## Danio rerio lamb2l (Laminin subunit beta-1 isoform X1) [A0A8M9PDX2]

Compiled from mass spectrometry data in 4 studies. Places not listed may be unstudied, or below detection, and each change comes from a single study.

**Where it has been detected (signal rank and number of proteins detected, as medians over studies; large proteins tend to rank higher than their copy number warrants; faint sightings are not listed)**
gastrointestinal tract	rank 150 of 1700 (1 study)
larval trunk	rank 2000 of 6800 (1 study)
larva	rank 2400 of 6000 (1 study)
embryo	rank 4000 of 7700 (1 study)